Solute carrier family 12 member 9 (Slc12a9), Mus musculus

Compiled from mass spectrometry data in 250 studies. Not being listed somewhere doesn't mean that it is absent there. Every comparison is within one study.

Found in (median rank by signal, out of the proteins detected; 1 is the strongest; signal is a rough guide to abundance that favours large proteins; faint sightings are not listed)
• late 2-cell embryo  no. 590 of 5200 (2 studies, 540 to 640)
• MII oocytes  no. 640 of 5200 (3 studies, 630 to 660)
• late 1-cell embryo  no. 680 of 5200 (2 studies, 570 to 790)
• 8-cell embryo  no. 610 of 1900 (4 studies, 560 to 710)
• germinal vesicle oocytes  no. 910 of 3800 (2 studies, 770 to 1000)
• 4-cell embryo  no. 620 of 1700 (4 studies, 540 to 730)
• 1-cell embryo  no. 700 of 2000 (2 studies, 690 to 710)
• astrocytes  no. 1300 of 6800 (2 studies, 690 to 1900)
• 2-cell embryo  no. 670 of 1800 (2 studies, 660 to 690)
• morula  no. 780 of 2400 (4 studies, 680 to 1500)
• oocytes  no. 950 of 3600 (5 studies, 390 to 2900)
• nucleus pulposus  no. 1100 of 4300 (1 study)
• full-grown oocytes  no. 990 of 3200 (2 studies, 820 to 1200)
• liver-recruited macrophages  no. 1200 of 4600 (1 study)
• metaphase II oocytes  no. 740 of 1600 (1 study)
• blastocyst  no. 1200 of 4200 (3 studies, 1100 to 2000)
• liver endothelial cells  no. 1200 of 4100 (1 study)
• glomeruli  no. 1900 of 9700 (1 study)
• hippocampal neurons  no. 1700 of 7300 (2 studies, 1600 to 1800)
• cultured microglia  no. 1700 of 7000 (1 study)
• oocytes and preimplantation embryos  no. 1100 of 2600 (1 study)
• cortical cultures  no. 1400 of 4200 (1 study)
• microglia  no. 1700 of 6000 (9 studies, middle half 1100 to 1800)
• bone marrow-derived macrophages  no. 1900 of 6200 (7 studies, 1700 to 3400)
• spinal cord macrophages  no. 2300 of 8400 (1 study)
• Y1 cells  no. 1500 of 3400 (1 study)
• cortex  no. 2200 of 6700 (1 study)
• preosteoclasts  no. 2100 of 5600 (1 study)
• liver sinusoidal endothelial cells  no. 2300 of 6500 (1 study)
• kidney glomerulus  no. 2700 of 8800 (1 study)
• glomerulus  no. 2300 of 6300 (3 studies, 1900 to 3100)
• visceral adipose tissue  no. 2700 of 8700 (1 study)
• cortical cultures (Mus musculus with Human alphaherpesvirus 1)  no. 1900 of 4100 (1 study)
• lung tumor  no. 2200 of 5500 (1 study)
• subcutaneous adipose tissue  no. 2800 of 8700 (1 study)
• Neuro-2a cells  no. 2600 of 7200 (2 studies, 2400 to 2800)
• brain endothelial cells  no. 2300 of 5500 (3 studies, 2100 to 4300)
• podocytes  no. 2700 of 7400 (1 study)
• MH22a cells  no. 2500 of 6300 (1 study)
• colon epithelium (Mus musculus with Citrobacter rodentium)  no. 2500 of 6300 (1 study)
• forebrain  no. 2800 of 7600 (1 study)
• cerebellum  no. 2600 of 6500 (4 studies, 2400 to 3400)
• brainstem  no. 2300 of 5000 (2 studies, 740 to 3800)
• lymph node fibroblastic reticular cells  no. 1700 of 2800 (1 study)
• Hepa 1-6 cells  no. 2500 of 6100 (2 studies, 2100 to 3000)
• thalamus  no. 3100 of 8800 (1 study)
• proximal colon  no. 2500 of 5900 (1 study)
• immortalized macrophages  no. 2300 of 4900 (1 study)
• MIN6 cells  no. 3000 of 8300 (1 study)
• dentate gyrus  no. 2300 of 4700 (1 study)
• Pfa1 embryonic fibroblasts  no. 1800 of 2800 (1 study)
• GT1-7 cells  no. 2200 of 4200 (1 study)
• J774A.1 cells  no. 2600 of 5900 (1 study)
• mini-oocytes  no. 2600 of 6000 (1 study)
• alveolar macrophages  no. 2100 of 4000 (1 study)
• MutuDC cells  no. 2700 of 6400 (1 study)
• lung fibroblasts  no. 2900 of 7100 (1 study)
• blood myeloid cells  no. 2700 of 6000 (1 study)
• IMG microglial cells  no. 3100 of 7700 (2 studies, 2700 to 3500)
• Pfa1 cells  no. 2300 of 4100 (1 study)
• mixed forebrain culture  no. 2100 of 3300 (1 study)
• intestinal epithelial cells  no. 3100 of 7300 (1 study)
• hypothalamus  no. 3000 of 6700 (4 studies, 2000 to 3200)
• distal colon  no. 2800 of 6000 (1 study)
• spinal cord  no. 2200 of 3500 (3 studies, 540 to 3200)
• hippocampus  no. 2900 of 5800 (15 studies, middle half 2600 to 3500)
• corpus callosum  no. 2700 of 5100 (2 studies, 2600 to 2800)
• macrophages  no. 2800 of 5500 (2 studies, 2300 to 3200)
• RAW264.7 cells  no. 2800 of 5700 (2 studies, 2700 to 3000)
• brown adipose tissue  no. 3400 of 7900 (1 study)
• C2C12 cells  no. 3300 of 7200 (1 study)
• dorsal root ganglion  no. 3400 of 7900 (3 studies, 2500 to 3800)
• testis  no. 3300 of 7200 (3 studies, 2600 to 4100)
• primary myoblasts  no. 3000 of 6000 (1 study)
• prefrontal cortex  no. 2800 of 5100 (1 study)
• muscle  no. 2300 of 3500 (1 study)
• fibroblasts  no. 3500 of 7900 (1 study)
• LM3 cells  no. 3000 of 5800 (1 study)
• ileum  no. 3100 of 6100 (1 study)
• kidney  no. 3000 of 5900 (14 studies, middle half 2700 to 3300)
• olfactory bulb  no. 2400 of 3600 (1 study)
• spinal cord stem cell cultures  no. 2800 of 4900 (1 study)
• pancreatic islets  no. 3400 of 7200 (4 studies, 2400 to 3900)
• AML cells  no. 3000 of 5600 (1 study)
• lung  no. 3400 of 7000 (9 studies, middle half 2500 to 3600)
• immortalized bone marrow-derived macrophages  no. 3200 of 6300 (1 study)
• brain  no. 3200 of 6000 (22 studies, middle half 2900 to 3700)
• cortical neurons  no. 3300 of 6500 (4 studies, 3200 to 5400)
• Hoxb8-derived neutrophils  no. 2600 of 3900 (1 study)
• bEnd.3 cells  no. 3100 of 5300 (2 studies, 2500 to 3600)
• skin fibroblasts  no. 3200 of 5400 (1 study)
• hepatoma cells  no. 4100 of 8600 (1 study)
• pancreatic cancer cells  no. 3700 of 7100 (1 study)
• striatum  no. 3900 of 7800 (3 studies, 2300 to 5400)
• gonadal white adipocytes  no. 3900 of 7600 (1 study)
• retina  no. 3500 of 5900 (2 studies, 3000 to 3900)
• sciatic nerve  no. 3800 of 7000 (3 studies, 3800 to 4000)
• cortical astrocytes  no. 3700 of 6500 (1 study)
• intestine  no. 4000 of 7800 (2 studies, 3600 to 4500)
• pancreatic epithelial cells  no. 3300 of 5400 (1 study)
• cerebral cortex  no. 3700 of 6800 (7 studies, 2500 to 4300)
• spermatogonia  no. 3900 of 7300 (1 study)
• NSC-34 cells  no. 3600 of 6300 (1 study)
• BV-2 cells  no. 3900 of 7100 (2 studies, 3600 to 4100)
• splenic red pulp macrophages  no. 3700 of 6400 (1 study)
• colon  no. 4400 of 8800 (3 studies, 4200 to 4400)
• CD8+ T cells  no. 4100 of 7700 (2 studies, 3400 to 4800)
• calvarial osteoblasts  no. 3300 of 4800 (1 study)
• peritoneal macrophages  no. 3900 of 6800 (1 study)
• neural stem cells  no. 3800 of 6500 (2 studies, 1600 to 6100)
• mIMCD3 cells  no. 3600 of 5400 (1 study)
• pericytes  no. 3400 of 5000 (1 study)
• embryonic stem cells  no. 3900 of 6200 (2 studies, 2700 to 5100)
• B16 cells  no. 3700 of 5600 (1 study)
• BMA3.1A7 cells  no. 3700 of 5500 (1 study)
• femur  no. 4000 of 6200 (1 study)
• kidney tubules  no. 4100 of 6600 (1 study)
• stomach  no. 4400 of 7700 (3 studies, 4400 to 4500)
• embryonic fibroblasts  no. 4200 of 6900 (12 studies, middle half 3800 to 5000)
• N9 microglia  no. 4100 of 6300 (1 study)
• spleen  no. 4700 of 8200 (6 studies, 2300 to 5500)
• paw skin  no. 4300 of 6900 (2 studies, 4300 to 4400)
• forearm bone  no. 4200 of 6400 (1 study)
• primary neurons  no. 5000 of 9200 (1 study)
• B16-F10 cells  no. 4500 of 7400 (1 study)
• subcutaneous white adipose tissue  no. 4100 of 6100 (3 studies, 2600 to 5100)
• muscle stem cells  no. 4400 of 6900 (1 study)
• pelvis  no. 4200 of 6100 (1 study)
• gonadal adipose tissue  no. 4300 of 6400 (1 study)
• Th17 cells  no. 4200 of 6000 (1 study)
• colon epithelial cells  no. 4700 of 7300 (2 studies, 4200 to 5100)
• NIH-3T3 cells  no. 4500 of 6800 (2 studies, 4400 to 4600)
• large intestine  no. 4700 of 7300 (1 study)
• neural progenitor cells  no. 4400 of 6300 (1 study)
• liver  no. 5200 of 8600 (7 studies, 2800 to 6300)
• B cells  no. 4600 of 6800 (2 studies, 4200 to 5000)
• CD4+ T cells  no. 4900 of 7100 (1 study)
• ovary  no. 5200 of 7900 (1 study)
• posterior presomitic mesoderm  no. 5000 of 7400 (1 study)
• thoracic aorta  no. 5200 of 7900 (1 study)
• blood progenitor cells  no. 5300 of 8300 (1 study)
• somites  no. 5200 of 7500 (1 study)

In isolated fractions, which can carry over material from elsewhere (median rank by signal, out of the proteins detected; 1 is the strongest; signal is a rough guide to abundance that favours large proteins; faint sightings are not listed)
• bone marrow-derived dendritic cells, phagosomes  no. 230 of 2300 (1 study)
• testis, extracellular vesicles  no. 120 of 500 (1 study)
• M1 myeloid leukemia cells, cell surface  no. 240 of 990 (1 study)
• RAW264.7 cells, phagosomes  no. 500 of 2800 (1 study)
• bone marrow, membranes  no. 1400 of 8500 (1 study)
• GT1-7 cells, light organelle pellet  no. 990 of 3500 (1 study)
• brain, extracellular vesicles  no. 1100 of 3700 (1 study)
• brain, membranes  no. 1400 of 4600 (1 study)
• small intestinal epithelial cells, membranes  no. 1700 of 6400 (1 study)
• striatum, synaptosomes  no. 1900 of 7800 (1 study)

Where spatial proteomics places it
• lysosome  E14TG2a cells
• plasma membrane  liver

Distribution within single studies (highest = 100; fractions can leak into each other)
• kidney 100, brain 88, liver 38
• late 2-cell embryo 100, 4-cell embryo 97, 8-cell embryo 95, late 1-cell embryo 91, down to blastocyst 45
• cultured microglia 100, microglia 64, BV-2 cells 20
• brain 100, kidney 97, liver 53

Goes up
• lysolecithin lesion at 7 dpi vs no injection [corpus callosum of mice]: 1.7x (n=4)
• lysolecithin lesion at 14 dpi vs no injection [corpus callosum of mice]: 1.7x (n=5)
• 48 h of epiblast-like cell induction vs untreated [mouse embryonic stem cells (E14TG2a) differentiated towards epiblast-like cells]: 1.7x (n=4)
• 72 h of epiblast-like cell induction vs untreated [mouse embryonic stem cells (E14TG2a) differentiated towards epiblast-like cells]: 1.7x (n=4)
• 8 weeks high-fat diet vs 8 weeks regular chow [epididymal visceral white adipose tissue of mice]: quantified only in HFD 8 wk (n=5)
• 4 weeks high-fat diet then 4 weeks chow vs 8 weeks regular chow [epididymal visceral white adipose tissue of mice]: quantified only in HFD then chow (n=5)
• 120 h vs 0 h [mouse embryonic stem cell-derived gastruloids]: 2.4x (n=3)
• day 4 neutrophils vs day 0 progenitors, control cells [neutrophils differentiated from mouse Hoxb8 cells for 4 days vs mouse Hoxb8 cell-derived progenitors, before differentiation]: 8.1x (n=3)
• differentiated enterocyte-like state (Wnt inhibition with IWP-2) vs crypt-like state (Wnt stimulation with CHIR99021) [mini-gut organoids grown from mouse Lgr5+ intestinal stem cells in Matrigel]: 1.7x (n=3)
• differentiated (Wnt inhibition, IWP-2) vs crypt-like (Wnt stimulation, CHIR99021) [mini-gut organoids grown in Matrigel from mouse Lgr5+ intestinal stem cells]: 1.7x (n=3)
• hepatocyte Tsc1 knockout with RagA GTP vs wild type [livers of adult female mice after 24 h fasting]: 1.4x (n=4)
• hepatocyte-specific Atg7 knockout vs control [cytoplasmic fraction of livers from 3-month-old C57BL/6 mice]: 3.3x
• hepatocyte Atg7 knockout with p62 S351A vs control [cytoplasmic fraction of livers from 3-month-old C57BL/6 mice]: 2.7x
• 450 mOsm/l medium vs 350 mOsm/l control, both at 37 °C [quiescent primary lung fibroblasts from mice, grown to confluence in culture]: 1.4x (n=2)
• postnatal day 5 vs day 2 [oocytes isolated from mouse ovaries]: 4.5x (n=6)
• beta-cell Vps41 knockout vs floxed control [pancreatic islets of female mice]: 2x (n=3)
• IFN-γ and LPS (24 h) vs untreated [mouse RAW264.7 macrophage cell line]: 2.1x (n=3, technical repeats)
• IFN-γ activation vs resting [phagosomes isolated from RAW264.7 mouse macrophages]: 3.1x (n=3)
• zygotene vs leptotene spermatocytes [sorted male germ cells from mouse testis]: 1.8x (n=3)
• 4 weeks vs 1 week of age [spleen of C57BL/6J mice]: 1.5x (n=10)

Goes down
• obese vs lean mice, ultracentrifugation-isolated AdEVs [adipocyte-derived extracellular vesicles from epididymal white adipose tissue of male C57BL/6J mice, isolated by ultracentrifugation]: quantified only in lean UC (n=4)
• anti-CD40 + IL-4 (40 h) vs naive [B cells purified from lymph nodes of adult C57BL/6 mice]: 1.6x (n=3)
• anti-IgM + anti-CD40 + IL-4 (40 h) vs naive [B cells purified from lymph nodes of adult C57BL/6 mice]: 1.7x (n=3)
• anti-IgM + IL-4 (40 h) vs naive [B cells purified from lymph nodes of adult C57BL/6 mice]: 2.1x (n=3)
• blastocyst vs full-grown oocyte [blastocysts from C57BL/6J female x PWK/PhJ male mice, cultured in vitro from 8-cell embryos vs full-grown oocytes of C57BL/6J female mice]: 2.9x (n=2)
• LPS (6 h) vs untreated [immortalized mouse macrophages (wild type)]: 1.6x (n=3)
• LPS (24 h) vs untreated [immortalized mouse macrophages (wild type)]: 1.7x (n=3)
• LPS (24 h) vs untreated, in MARCKS knockout cells [immortalized mouse macrophages with CRISPR MARCKS knockout]: 1.7x (n=3)
• tirapazamine-resistant subline (kept in 5 µM tirapazamine) vs parental line [mouse MH22a hepatoma cells]: 1.3x (n=3)
• 4F mini-oocytes (day 21) vs in vivo fully grown oocytes [oocyte-like cells (mini-oocytes) induced in culture from mouse embryonic stem cells vs fully grown oocytes collected from ovaries of mice]: 4.1x (n=3)
• 8F mini-oocytes (day 21) vs in vivo fully grown oocytes [oocyte-like cells (mini-oocytes) induced in culture from mouse embryonic stem cells vs fully grown oocytes collected from ovaries of mice]: 3.2x (n=3)

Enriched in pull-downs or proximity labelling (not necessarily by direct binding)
• LysoTag lysosome IP vs mock IP, wild-type VPS35 [anti-HA pull-downs from immortalized mouse embryonic fibroblasts]: 12x (n=6)
• LysoTag lysosome IP vs mock IP, VPS35 D620N [anti-HA pull-downs from immortalized mouse embryonic fibroblasts]: 15x (n=6)
• LysoTag lysosome IP vs mock IP [anti-HA pull-downs from homozygous VPS35 D620N knock-in mouse embryonic fibroblasts]: 9.3x (n=6)
• LysoTag (L+) lysosome IP vs control (L-) IP [lysosome immunoprecipitates from liver of adult mice]: 36x (n=3)
• TMEM192-3xHA anti-HA LysoIP vs untagged background, cells without human APOE [anti-HA lysosome immunoprecipitates from mouse Neuro-2a neuroblastoma cells]: 9x (n=3)
• TMEM192-3xHA anti-HA LysoIP vs untagged background, cells expressing human APOE3 [anti-HA lysosome immunoprecipitates from mouse Neuro-2a neuroblastoma cells]: 21x (n=3)
• TMEM192-3xHA anti-HA LysoIP vs untagged background, cells expressing human APOE4 [anti-HA lysosome immunoprecipitates from mouse Neuro-2a neuroblastoma cells]: 9.8x (n=3)
• PSD-targeted TurboID vs cytoplasmic TurboID [streptavidin pull-downs from somatosensory cortex of Sim1-Cre mice (layer 5 PT neurons)]: 2.1x (n=3)

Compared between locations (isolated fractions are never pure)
• brain capillary fraction vs whole brain lysate [Mus musculus]: 1.9x higher (n=4)
• isolated brain endothelial cells vs full brain tissue [Mus musculus]: 1.5x higher (n=4)
• cerebellum vs hippocampus, males [Mus musculus synaptic membranes]: 2.3x lower (n=4)
• cTECs vs mTECs [Mus musculus]: 1.5x lower (n=3)
• liver vs brain [Mus musculus]: 2.3x lower (n=2)
• liver vs brain [Mus musculus]: 1.9x lower (n=2)
• pDC vs cDC2 [Mus musculus]: 1.6x higher (n=4)